Title: 60S ribosomal subunit assembly/export protein LOC1 (LOC1) in Saccharomyces cerevisiae

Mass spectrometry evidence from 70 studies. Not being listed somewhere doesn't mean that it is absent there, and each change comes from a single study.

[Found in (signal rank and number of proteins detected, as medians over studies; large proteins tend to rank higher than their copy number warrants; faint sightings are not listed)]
• cultured cells | rank 1200 of 3400 (62 studies, middle half 920 to 1500)

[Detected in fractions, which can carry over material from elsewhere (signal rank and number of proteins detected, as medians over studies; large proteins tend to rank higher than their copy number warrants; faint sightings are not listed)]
• cultured cells, 78,000 g pellet | rank 300 of 2800 (1 study)
• cultured cells, 24,000 g pellet | rank 680 of 3400 (1 study)
• cultured cells, insoluble fraction | rank 730 of 3000 (2 studies, 580 to 880)
• cultured cells, nucleus | rank 780 of 3400 (2 studies, 640 to 920)
• cultured cells, soluble fraction | rank 750 of 2700 (1 study)
• cultured cells, 12,000 g pellet | rank 940 of 3600 (1 study)
• cultured cells, 1,000 g pellet | rank 1100 of 3900 (1 study)
• cultured cells, 6,000 g pellet | rank 1200 of 4000 (1 study)

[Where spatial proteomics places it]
• nucleus | yeast cells

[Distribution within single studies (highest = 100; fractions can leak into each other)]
• fractions of cultured cells: ER membranes, Rtn1 immunoisolation 100, crude membranes 42, carbonate-washed membranes 30, whole 22
• fractions of cultured cells: 100 kDa filter retentate 100, 30 kDa filter retentate 77, 50 kDa filter retentate 42
• fractions of cultured cells: 78,000 g pellet 100, 24,000 g pellet 41, 1,000 g pellet 36, 12,000 g pellet 31, down to cytosol 22

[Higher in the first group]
• spe1 deletion vs wild type, both under 6 h nitrogen starvation [Saccharomyces cerevisiae BY4741 yeast cells]: 1.5× (n=4)
• tif51A-3 eIF5A mutant vs wild-type, both at 25°C [Saccharomyces cerevisiae BY4741 cells grown in YPD]: 1.5× (n=3)

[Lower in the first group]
• rpn4 deletion vs wild type, both untreated [wild-type Saccharomyces cerevisiae cells grown in SCD medium]: 1.8× (n=4)
• nitrogen limitation (C/N 30) vs carbon limitation [Saccharomyces cerevisiae chemostat cultures at dilution rate 0.2 per hour]: 1.9× (n=2)
• nitrogen limitation (C/N 50) vs carbon limitation [Saccharomyces cerevisiae chemostat cultures at dilution rate 0.2 per hour]: 2× (n=2)
• Zeocin vs untreated, in wild-type cells [chromatin fraction of alpha-factor G1-arrested Saccharomyces cerevisiae cells]: 1.4× (n=3)
• 42 °C for 60 min vs 25 °C, Hsf1-depleted Msn2/4-deleted cells [Saccharomyces cerevisiae cells]: 3.8× (n=3)
• 37 °C for 60 min vs 25 °C, Hsf1-depleted Msn2/4-deleted cells [Saccharomyces cerevisiae cells]: 2.2× (n=3)
• Hsf1 depletion with Msn2/Msn4 deletion vs wild type, at 37 °C for 60 min [Saccharomyces cerevisiae cells]: 1.9× (n=3)
• 42 °C for 30 min vs 25 °C, Hsf1-depleted Msn2/4-deleted cells [Saccharomyces cerevisiae anchor-away strain cells]: 1.7× (n=3)
• 41°C for 4 h vs 25°C, in wild-type [Saccharomyces cerevisiae BY4741 cells grown in YPD]: 1.5× (n=3)
• 8 mM DTT (2 h) vs untreated [whole-cell homogenate of Saccharomyces cerevisiae (strain SSY122) cells grown in SCD medium]: 1.5× (n=3)
• 2 ug/ml tunicamycin (3 h) vs untreated [whole-cell homogenate of Saccharomyces cerevisiae (strain SSY122) cells grown in SCD medium]: 1.6× (n=3)

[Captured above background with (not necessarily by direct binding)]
• TurboID-V5-Rts3 vs TurboID-V5-Envy [streptavidin pull-downs from biotin-labelled Saccharomyces cerevisiae cells treated with rapamycin (200 ng/ml, 30 min)]: 2× (n=3)
• DestniID-Odc1 proximity labeling vs empty-vector control [streptavidin pull-downs of desthiobiotin-labeled proteins from Saccharomyces cerevisiae cells]: quantified only in DestniID-Odc1 (n=3)

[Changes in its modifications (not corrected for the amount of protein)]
• S24 phosphorylation (P43586): rapamycin for 1 h vs untreated, in npr1 deletion cells [Saccharomyces cerevisiae cells grown in synthetic dextrose complete medium]: 2.4× lower (n=3)
• S24 phosphorylation (P43586): nitrogen starvation vs exponential growth, wild type [Saccharomyces cerevisiae wild-type cells grown in synthetic dextrose complete medium]: 2.4× lower (n=6)